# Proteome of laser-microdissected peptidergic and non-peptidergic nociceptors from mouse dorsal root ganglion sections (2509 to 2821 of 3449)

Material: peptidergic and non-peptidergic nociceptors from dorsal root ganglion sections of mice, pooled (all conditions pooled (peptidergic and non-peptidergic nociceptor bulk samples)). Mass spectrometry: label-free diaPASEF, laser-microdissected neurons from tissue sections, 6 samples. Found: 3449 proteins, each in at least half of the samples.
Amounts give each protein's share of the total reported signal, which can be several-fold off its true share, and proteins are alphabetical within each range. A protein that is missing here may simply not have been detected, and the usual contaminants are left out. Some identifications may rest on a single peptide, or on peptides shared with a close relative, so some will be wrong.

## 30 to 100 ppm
  RIKEN cDNA 2410004P03 gene (2410004P03Rik)
  ATP-binding cassette sub-family A member 2 (Abca2)
  ABC-type organic anion transporter ABCA8B (Abca8b)
  Mitochondrial potassium channel ATP-binding subunit (Abcb8)
  Monoacylglycerol lipase ABHD6 (Abhd6)
  Acyl-CoA-binding domain-containing protein 5 (Acbd5)
  Cytoplasmic aconitate hydratase (Aco1)
  Malonate--CoA ligase ACSF3, mitochondrial (Acsf3)
  Long-chain-fatty-acid--CoA ligase 5 (Acsl5)
  Disintegrin and metalloproteinase domain-containing protein 10 (Adam10)
  Disintegrin and metalloproteinase domain-containing protein 32 (Adam32)
  Adenylosuccinate synthetase isozyme 2 (Adss2)
  Protein argonaute-2 (Ago2)
  Alkyldihydroxyacetonephosphate synthase, peroxisomal (Agps)
  A-kinase anchor protein 8 (Akap8)
  Alpha-methylacyl-CoA racemase (Amacr)
  Anoctamin-8 (Ano8)
  Serine/threonine-protein kinase A-Raf (Araf)
  Arfaptin-1 (Arfip1)
  Rho GTPase-activating protein 35 (Arhgap35)
  Rho GTPase-activating protein 39 (Arhgap39)
  Rho guanine nucleotide exchange factor 1 (Arhgef1)
  Armadillo repeat-containing protein 10 (Armc10)
  Armadillo repeat-containing X-linked protein 3 (Armcx3)
  Actin-related protein 2/3 complex subunit 5-like protein (Arpc5l)
  Arylsulfatase B (Arsb)
  Acid ceramidase (Asah1)
  Asparagine synthetase [glutamine-hydrolyzing] (Asns)
  Tether containing UBX domain for GLUT4 (Aspscr1)
  Astrotactin-1 (Astn1)
  ATPase family AAA domain-containing protein 3A (Atad3a)
  Calcium-transporting ATPase (Atp2b3)
  ATP synthase F(0) complex subunit k, mitochondrial (Atp5mk)
  Attractin-like protein 1 (Atrnl1)
  Beta-1,4-glucuronyltransferase 1 (B4gat1)
  Bcl-2-like protein 1 (Bcl2l1)
  Protein bicaudal D homolog 2 (Bicd2)
  Dual E2 ubiquitin-conjugating enzyme/E3 ubiquitin-protein ligase BIRC6 (Birc6)
  Serine hydrolase BPHL (Bphl)
  Complement C1q tumor necrosis factor-related protein 1 (C1qtnf1)
  Cell adhesion molecule 4 (Cadm4)
  Cyclin-H (Ccnh)
  Serine/threonine-protein kinase MRCK beta (Cdc42bpb)
  Cyclin-dependent kinase 11B (Cdk11b)
  Cyclin-dependent kinase 5 (Cdk5)
  Cyclin-dependent kinase 5 activator 2 (Cdk5r2)
  Cyclin-dependent kinase inhibitor 1B (Cdkn1b)
  Centrin-1 (Cetn1/Cetn2)
  Complement factor H (Cfh)
  Coiled-coil-helix-coiled-coil-helix domain-containing protein 2 (Chchd2)
  Chitinase-like protein 3 (Chil3)
  Neural cell adhesion molecule L1-like protein (Chl1)
  Calcineurin B homologous protein 1 (Chp1)
  Chloride intracellular channel protein 4 (Clic4)
  CAP-Gly domain-containing linker protein 4 (Clip4)
  CCR4-NOT transcription complex subunit 1 (Cnot1)
  Bifunctional coenzyme A synthase (Coasy)
  Procollagen galactosyltransferase 2 (Colgalt2)
  Cytochrome c oxidase subunit 7C, mitochondrial (Cox7c)
  Oxygen-dependent coproporphyrinogen-III oxidase, mitochondrial (Cpox)
  Ketimine reductase mu-crystallin (Crym)
  Cullin-5 (Cul5)
  Spliceosome-associated protein CWC15 homolog (Cwc15)
  CXXC motif containing zinc binding protein (Czib)
  DDB1- and CUL4-associated factor 5 (Dcaf5)
  Dephospho-CoA kinase domain-containing protein (Dcakd)
  m7GpppX diphosphatase (Dcps)
  ATP-dependent RNA helicase DDX3Y (Ddx3y)
  Diacylglycerol kinase gamma (Dgkg)
  Trans-1,2-dihydrobenzene-1,2-diol dehydrogenase (Dhdh)
  Disco-interacting protein 2 homolog B (Dip2b)
  DnaJ homolog subfamily B member 4 (Dnajb4)
  DnaJ homolog subfamily C member 10 (Dnajc10)
  DnaJ homolog subfamily C member 11 (Dnajc11)
  DnaJ homolog subfamily C member 2 (Dnajc2)
  Dedicator of cytokinesis protein 9 (Dock9)
  Docking protein 4 (Dok4)
  Dystrobrevin alpha (Dtna)
  Dynein light chain Tctex-type 3 (Dynlt3)
  Enoyl-CoA delta isomerase 1, mitochondrial (Eci1)
  EH domain-containing protein 1 (Ehd1)
  EH domain-containing protein 2 (Ehd2)
  Engulfment and cell motility protein 2 (Elmo2)
  Elongin-A (Eloa)
  Embigin (Emb)
  Protein enabled homolog (Enah)
  Ectonucleotide pyrophosphatase/phosphodiesterase family member 7 (Enpp7/Enpp4)
  EGF domain-specific O-linked N-acetylglucosamine transferase (Eogt)
  Endoplasmic reticulum lectin 1 (Erlec1)
  Persulfide dioxygenase ETHE1, mitochondrial (Ethe1)
  Ethanolamine kinase 1 (Etnk1)
  Exocyst complex component 7 (Exoc7)
  Fatty acid desaturase 3 (Fads3)
  Protein Noxp20 (Fam114a1)
  Protein FAM3A (Fam3a)
  Protein FAM98A (Fam98a)
  Fatty acyl-CoA reductase 1 (Far1)
  F-box/LRR-repeat protein 16 (Fbxl16)
  Bis(5'-adenosyl)-triphosphatase (Fhit)
  Protein flightless-1 homolog (Flii)
  Flavin-containing monooxygenase 1 (Fmo1)
  Galactokinase (Galk1)
  GTPase-activating Rap/Ran-GAP domain-like protein 3 (Garnl3)
  Transcriptional repressor p66-beta (Gatad2b)
  Gem-associated protein 5 (Gemin5)
  Ribosome-releasing factor 2, mitochondrial (Gfm2)
  Glutaredoxin-1 (Glrx)
  Guanine nucleotide-binding protein G(i) subunit alpha-1 (Gnai1)
  Guanine nucleotide-binding protein G(i) subunit alpha-3 (Gnai3)
  Golgin subfamily A member 4 (Golga4)
  Protein GOLM2 (Golm2)
  Glyoxylate reductase/hydroxypyruvate reductase (Grhpr)
  Glutamate receptor ionotropic, kainate 1 (Grik1)
  Metabotropic glutamate receptor 5 (Grm5)
  GSK3B-interacting protein (Gskip)
  Guanylate kinase (Guk1)
  Glycogen [starch] synthase, muscle (Gys1)
  H-2 class I histocompatibility antigen, L-D alpha chain (H2-L)
  Hepatoma-derived growth factor-related protein 3 (Hdgfl3)
  HEAT repeat-containing protein 3 (Heatr3)
  E3 ubiquitin-protein ligase HECW1 (Hecw1)
  Hepatic and glial cell adhesion molecule (Hepacam)
  Protein Red (Ik)
  Interleukin-6 receptor subunit beta (Il6st)
  Inverted formin-2 (Inf2)
  Ras GTPase-activating-like protein IQGAP1 (Iqgap1)
  Insulin receptor substrate 2 (Irs2)
  Isochorismatase domain-containing protein 1 (Isoc1)
  Integrin alpha-3 (Itga3)
  Inosine triphosphate pyrophosphatase (Itpa)
  Intersectin-2 (Itsn2)
  Tyrosine-protein kinase JAK1 (Jak1)
  3-ketodihydrosphingosine reductase (Kdsr)
  Kinesin family member 13B (Kif13b)
  Kinesin-associated protein 3 (Kifap3)
  Laminin subunit alpha-5 (Lama5)
  Lysosome-associated membrane glycoprotein 1 (Lamp1)
  LIM domain-binding protein 2 (Ldb2)
  Galectin-3-binding protein (Lgals3bp)
  Lysophospholipid acyltransferase LPCAT4 (Lpcat4)
  Protein LSM14 homolog A (Lsm14a)
  Luc7-like protein 3 (Luc7l3)
  Melanoma-associated antigen E1 (Magee1)
  Alpha-mannosidase 2x (Man2a2)
  Acyl-coenzyme A thioesterase MBLAC2 (Mblac2)
  Alpha-1,6-mannosyl-glycoprotein 2-beta-N-acetylglucosaminyltransferase (Mgat2)
  Calcium uptake protein 3, mitochondrial (Micu3)
  Mitoguardin 2 (Miga2)
  GATOR2 complex protein MIOS (Mios)
  Motile sperm domain-containing protein 2 (Mospd2)
  Large ribosomal subunit protein uL22m (Mrpl22)
  Large ribosomal subunit protein mL65 (Mrps30)
  Metastasis-associated protein MTA2 (Mta2)
  Metaxin-1 (Mtx1)
  MYG1 exonuclease (Myg1)
  Myosin-10 (Myh10)
  N-alpha-acetyltransferase 11 (Naa11/Naa10)
  N-acylethanolamine-hydrolyzing acid amidase (Naaa)
  Alpha-N-acetylgalactosaminidase (Naga)
  Neuroblastoma amplified sequence (Nbas)
  RIKEN cDNA 0610012G03 gene (Ncbp2as2)
  Protein NDRG3 (Ndrg3)
  Nebulin (Neb)
  N-terminal EF-hand calcium-binding protein 1 (Necab1)
  Serine/threonine-protein kinase Nek1 (Nek1)
  Nestin (Nes)
  Nuclear receptor-binding protein (Nrbp1)
  Nardilysin (Nrdc)
  Diphosphoinositol polyphosphate phosphohydrolase 3-alpha (Nudt10/Nudt11)
  Nucleoporin 205 (Nup205)
  Nuclear pore glycoprotein p62 (Nup62)
  Nuclear RNA export factor 1 (Nxf1)
  2'-5'-oligoadenylate synthase-like protein 2 (Oasl2)
  Oxysterol-binding protein 1 (Osbp)
  Oxysterol-binding protein-related protein 10 (Osbpl10)
  OTU domain-containing protein 4 (Otud4)
  Protein mono-ADP-ribosyltransferase PARP4 (Parp4)
  Programmed cell death protein 4 (Pdcd4)
  Programmed cell death protein 6 (Pdcd6)
  Phosducin-like protein (Pdcl)
  [Pyruvate dehydrogenase (acetyl-transferring)] kinase isozyme 3, mitochondrial (Pdk3)
  PDZ and LIM domain protein 1 (Pdlim1)
  Xaa-Pro dipeptidase (Pepd)
  Peroxisomal targeting signal 1 receptor (Pex5)
  Type 2 phosphatidylinositol 4,5-bisphosphate 4-phosphatase (Pip4p2)
  Membrane-associated phosphatidylinositol transfer protein 1 (Pitpnm1)
  Putative phospholipase B-like 2 (Plbd2)
  1-phosphatidylinositol 4,5-bisphosphate phosphodiesterase eta-1 (Plch1)
  Pleiotropic regulator 1 (Plrg1)
  Plexin-A4 (Plxna4)
  Plexin-C1 (Plxnc1)
  Polymerase delta-interacting protein 3 (Poldip3)
  DNA-directed RNA polymerase II subunit RPB1 (Polr2a)
  Ppfia1 protein (Ppfia1)
  Peptidyl-prolyl cis-trans isomerase G (Ppig)
  Peptidyl-prolyl cis-trans isomerase H (Ppih)
  Neurabin-2 (Ppp1r9b)
  Serine/threonine-protein phosphatase 2A 56 kDa regulatory subunit (Ppp2r5d)
  Protein kinase C theta type (Prkcq)
  U4/U6 small nuclear ribonucleoprotein Prp4 (Prpf4)
  Pre-mRNA-processing factor 6 (Prpf6)
  Phosphoribosyl pyrophosphate synthase-associated protein 1 (Prpsap1)
  Exopolyphosphatase PRUNE1 (Prune1)
  Prostamide/prostaglandin F synthase (Prxl2b)
  26S proteasome non-ATPase regulatory subunit 8 (Psmd8)
  Phosphoserine phosphatase (Psph)
  Small ribosomal subunit protein mS39 (Ptcd3)
  Prostaglandin F2 receptor negative regulator (Ptgfrn)
  Protein-tyrosine kinase 2-beta (Ptk2b)
  UPF0449 protein C19orf25 homolog (Q9D7E4)
  Ras-related protein Rab-39B (Rab39b)
  Rab3 GTPase-activating protein catalytic subunit (Rab3gap1)
  Rab3 GTPase-activating protein non-catalytic subunit (Rab3gap2)
  Ras-related protein Rab-4A (Rab4a)
  Rab-like protein 6 (Rabl6)
  RNA guanine-N7 methyltransferase activating subunit (Ramac)
  Ras-related protein Rap-2c (Rap2c)
  RAB11-binding protein RELCH (Relch)
  RING finger protein 214 (Rnf214)
  Large ribosomal subunit protein eL39 (Rpl39)
  RUN domain-containing protein 3A (Rundc3a)
  Protein S100-A9 (S100a9)
  Serine--tRNA ligase, mitochondrial (Sars2)
  Secretory carrier-associated membrane protein 3 (Scamp3)
  Sec1 family domain-containing protein 2 (Scfd2)
  45 kDa calcium-binding protein (Sdf4)
  SEC14-like protein 2 (Sec14l2)
  Protein transport protein Sec16A (Sec16a)
  Protein transport protein Sec61 subunit alpha isoform 2 (Sec61a2)
  Translocation protein SEC62 (Sec62)
  Translocation protein SEC63 homolog (Sec63)
  Methanethiol oxidase (Selenbp1)
  Sideroflexin-5 (Sfxn5)
  Neutral amino acid transporter A (Slc1a4)
  Solute carrier family 25 member 36 (Slc25a36)
  Band 3 anion transport protein (Slc4a1)
  Solute carrier family 22 member 18 (Slc67a1)
  Sodium-dependent neutral amino acid transporter B(0)AT2 (Slc6a15)
  Cationic amino acid transporter 2 (Slc7a2)
  Large neutral amino acids transporter small subunit 1 (Slc7a5)
  SWI/SNF-related matrix-associated actin-dependent regulator of chromatin subfamily A member 4 (Smarca4)
  SWI/SNF-related matrix-associated actin-dependent regulator of chromatin subfamily D member 1 (Smarcd1)
  SWI/SNF-related matrix-associated actin-dependent regulator of chromatin subfamily E member 1 (Smarce1)
  Structural maintenance of chromosomes protein 3 (Smc3)
  Synaptosomal-associated protein 29 (Snap29)
  Beta-synuclein (Sncb)
  U2 small nuclear ribonucleoprotein B'' (Snrpb2)
  Sorting nexin-15 (Snx15)
  Sorting nexin-17 (Snx17)
  Sortilin (Sort1)
  SPATS2-like protein (Spats2l)
  Sulfiredoxin-1 (Srxn1)
  Metalloreductase STEAP3 (Steap3)
  Syntaxin-16 (Stx16)
  Syntaxin-18 (Stx18)
  Succinate--CoA ligase [GDP-forming] subunit beta, mitochondrial (Suclg2)
  FACT complex subunit SPT16 (Supt16h)
  Sushi domain-containing protein 2 (Susd2)
  DNA repair protein SWI5 homolog (Swi5)
  Synapse-associated protein 1 (Syap1)
  Syncoilin (Sync)
  Nesprin-1 (Syne1)
  Synaptogyrin-1 (Syngr1)
  Synaptopodin (Synpo)
  Synaptotagmin-like protein 2 (Sytl2)
  Translational activator of cytochrome c oxidase 1 (Taco1)
  TAF15 RNA polymerase II, TATA box binding protein (TBP)-associated factor (Taf15)
  Protein TANC1 (Tanc1)
  Serine/threonine-protein kinase TAO1 (Taok1)
  Tudor and KH domain-containing protein (Tdrkh)
  Protein-glutamine gamma-glutamyltransferase 2 (Tgm2)
  Metalloproteinase inhibitor 2 (Timp2)
  TIP41-like protein (Tiprl)
  Transmembrane protein 104 (Tmem104)
  Transmembrane protein 65 (Tmem65)
  Transmembrane and ubiquitin-like domain-containing protein 1 (Tmub1)
  Mitochondrial import receptor subunit TOM22 homolog (Tomm22)
  Tripeptidyl-peptidase 1 (Tpp1)
  Tripartite motif-containing protein 3 (Trim3)
  Tripartite motif-containing protein 46 (Trim46)
  Ubiquitin-conjugating enzyme E2 R2 (Ube2r2)
  Ubiquitin-protein ligase E3C (Ube3c)
  E3 ubiquitin-protein ligase UBR3 (Ubr3)
  UBX domain-containing protein 6 (Ubxn6)
  Protein unc-45 homolog A (Unc45a)
  Regulator of nonsense transcripts 2 (Upf2)
  Uracil phosphoribosyltransferase homolog (Uprt)
  Cytochrome b-c1 complex subunit 9 (Uqcr10)
  Vesicle transport protein USE1 (Use1)
  Vesicle-associated membrane protein 4 (Vamp4)
  Deubiquitinating protein VCPIP1 (Vcpip1)
  Neurosecretory protein VGF (Vgf)
  Spermatogenesis-defective protein 39 homolog (Vipas39)
  Intermembrane lipid transfer protein VPS13A (Vps13a)
  Vacuolar protein sorting-associated protein 45 (Vps45)
  Visinin-like protein 1 (Vsnl1)
  WASH complex subunit 2 (Washc2)
  WW domain-binding protein 11 (Wbp11)
  WD repeat-containing protein 26 (Wdr26)
  WD repeat-containing protein 37 (Wdr37)
  WD repeat-containing protein 54 (Wdr54)
  Serine/threonine-protein kinase WNK1 (Wnk1)
  5'-3' exoribonuclease 2 (Xrn2)
  YTH domain-containing family protein 1 (Ythdf1)
  Zinc finger CCCH domain-containing protein 11A (Zc3h11a)
  Zinc finger CCCH domain-containing protein 15 (Zc3h15)
  Palmitoyltransferase ZDHHC13 (Zdhhc13)
  Zinc finger RNA-binding protein (Zfr)
  CAAX prenyl protease 1 homolog (Zmpste24)
  BUB3-interacting and GLEBS motif-containing protein ZNF207 (Znf207)
  Zinc finger protein 638 (Znf638)
  Zyxin (Zyx)
  Zinc finger ZZ-type and EF-hand domain-containing protein 1 (Zzef1)